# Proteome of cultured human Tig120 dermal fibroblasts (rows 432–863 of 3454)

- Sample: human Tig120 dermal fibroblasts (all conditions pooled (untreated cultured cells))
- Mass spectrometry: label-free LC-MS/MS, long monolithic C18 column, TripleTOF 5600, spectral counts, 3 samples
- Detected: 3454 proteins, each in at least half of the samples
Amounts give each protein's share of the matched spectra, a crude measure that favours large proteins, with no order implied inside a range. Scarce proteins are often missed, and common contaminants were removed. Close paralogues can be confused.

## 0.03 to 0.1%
- ACAA2
- ACAT1
- ACOT9
- ACSL4
- ACTA2
- ACTR2
- ADH5
- ADIRF
- ADK
- AHCY
- AIFM1
- AK1
- AK2
- AK3
- AKR1A1
- AKR1B1
- ALCAM
- ALDH7A1
- ANP32A
- ANXA11
- AP1G1
- AP2A2
- AP2M1
- AP3B1
- AP3D1
- APEH
- APMAP
- APPL2
- APRT
- ARF4
- ARPC4
- ASS1
- ATAD3A
- ATP13A1
- ATP5F1D
- ATP5PB
- ATP5PD
- ATP5PO
- ATP6V0D1
- BLVRA
- C1QBP
- CAD
- CAMK2D
- CAPZA2
- CARS1
- CAVIN3
- CCAR2
- CD44
- CD63
- CD81
- CEMIP
- CKAP5
- COL14A1
- COL3A1
- COLGALT1
- COPS4
- CORO1B
- COTL1
- COX5A
- CPNE1
- CPNE3
- CRTAP
- CSDE1
- CSRP1
- CSTB
- CTNNB1
- CTNND1
- CTSA
- CUL4B
- CUTA
- DAB2
- DARS1
- DBN1
- DCTN2
- DDX17
- DHX15
- DIAPH1
- DLD
- DLST
- DNM2
- DPP3
- DSP
- DYNC1I2
- DYNC1LI2
- ECHS1
- ECPAS
- EFTUD2
- EGFR
- EIF2S1
- EIF2S2
- EIF3C
- EIF3E
- EIF3I
- EIF4B
- EIF4G2
- EIF4H
- EIF5B
- EIF6
- EMC1
- ENG
- EPB41L2
- ERLIN2
- ESD
- ESYT2
- EZR
- FAM114A1
- FAM120A
- FARP1
- FBN1
- FERMT2
- FHL1
- FTH1
- FYCO1
- GAA
- GALNT2
- GART
- GDI1
- GIGYF2
- GJA1
- GLB1
- GLG1
- GLO1
- GNA11
- GNAS
- GNB2
- GNS
- GOLGA3
- GOLGB1
- GOT1
- GPD2
- GRN
- GSS
- GSTM3
- H1-5
- H2AC4
- H6PD
- HADHB
- HARS1
- HERC4
- HIBADH
- HLA-B
- HM13
- HMGB1
- HMOX1
- HNRNPA3
- HNRNPD
- HNRNPF
- HNRNPL
- HNRNPR
- HNRNPUL1
- HNRNPUL2
- HP1BP3
- HSD17B10
- HSD17B12
- HSPE1
- IDH2
- IFI16
- IGF2R
- IKBIP
- ITGA11
- ITGA5
- ITPR3
- KARS1
- KHSRP
- KLC1
- KPNA3
- KPNA4
- LAMB2
- LAMP1
- LAMTOR1
- LAP3
- LETM1
- LMAN1
- LMAN2
- LMF2
- LMNB2
- LONP1
- LOX
- LPP
- LPXN
- LRPAP1
- LRRC47
- LSS
- LTA4H
- MACROH2A1
- MAPK1
- MAPRE1
- MDH1
- MFGE8
- MMP14
- MOGS
- MOXD1
- MPRIP
- MTCH2
- MXRA5
- NAMPT
- NAP1L1
- NAP1L4
- NAPA
- NARS1
- NCEH1
- NCKAP1
- NDUFS1
- NDUFS3
- NMT1
- NNMT
- NNT
- NPC1
- NPC2
- NRP1
- NSDHL
- NUCB2
- NUDT21
- NUMA1
- OLA1
- OSBPL8
- OXCT1
- P3H1
- P3H3
- PAFAH1B1
- PAICS
- PALLD
- PALM2AKAP2
- PAM
- PARP4
- PBXIP1
- PCBP2
- PDCD6
- PDIA5
- PDLIM1
- PDLIM7
- PEA15
- PEPD
- PFKL
- PFKP
- PGM3
- PHGDH
- PICALM
- PITRM1
- PLXNB2
- PML
- POR
- PPA1
- PPP1R12A
- PPP1R7
- PRDX3
- PRKAR2A
- PRMT1
- PRPF8
- PRPS1
- PSAT1
- PSMA1
- PSMA2
- PSMA4
- PSMA6
- PSMA7
- PSMB1
- PSMB3
- PSMC1
- PSMC3
- PSMC4
- PSMC5
- PSMD11
- PSMD12
- PSMD13
- PSMD3
- PSMD5
- PSMD6
- PSMD7
- PSME1
- PSME2
- PTK7
- PTTG1IP
- RAB11B
- RAB14
- RAB2A
- RAB5C
- RAD23B
- RAI14
- RAN
- RANGAP1
- RAP1GDS1
- RBMX
- RCN2
- RDX
- RECQL
- ROCK2
- RPL10
- RPL10A
- RPL11
- RPL13A
- RPL15
- RPL17
- RPL18A
- RPL23
- RPL5
- RPL9
- RPLP2
- RPS10
- RPS12
- RPS15A
- RPS16
- RPS17
- RPS27A
- RPS6
- RRAS
- RTCB
- RTRAF
- RUVBL1
- RUVBL2
- S100A10
- S100A6
- SAR1A
- SARS1
- SDCBP
- SDF4
- SDHA
- SEC13
- SEC22B
- SEC24D
- SEC61A1
- SERBP1
- SERPINB6
- SF3B1
- SF3B3
- SFPQ
- SFXN3
- SH3BGRL3
- SLC25A24
- SLC25A3
- SLC3A2
- SLIT3
- SNX1
- SNX3
- SPARC
- SRM
- SRP72
- SRPRB
- SRSF1
- SSB
- SSR4
- STIP1
- STMN1
- STOM
- STRAP
- STT3A
- SWAP70
- TALDO1
- TARDBP
- TCIRG1
- TJP1
- TLN2
- TM9SF3
- TMED7
- TMEM214
- TMOD3
- TMPO
- TMX3
- TNS1
- TPD52L2
- TPP1
- TRIM25
- TRIM28
- TUBA1A
- TUBB4B
- TWF1
- TWF2
- UACA
- UAP1
- UBA6
- UBAP2L
- UBE2L3
- UBE2N
- UFL1
- UGP2
- UQCRC2
- USP14
- USP9X
- VASN
- VDAC3
- WASHC2A
- XPO1
- YBX1
- YWHAB
- YWHAG
- YWHAH

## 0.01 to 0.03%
- ABCD3
- ABCE1
- ATP6V1C1
- ATP6V1G1
- CD248
- CD59
- CNN2
- COPG2
- COX6B1
- DCN
- DHRS7
- DNAJC10
- ECE1
- EIF3M
- EMD
- FARSB
- G3BP1
- GBF1
- GOLGA4
- H1-4
- HSDL2
- MMP2
- NDUFV1
- NUDC
- OTUB1
- PAK2
- PGM2
- PHPT1
- RAC1
- RPL8
- RPS13
- RPS18
- RPS23
- SCP2
- SF3A1
- SFXN1
- SLC1A5
- SLC38A2
- SPAG9
- SRP68
- STAT3
- SUCLG2
- SUGT1
- TGM2
- TPT1
- XPOT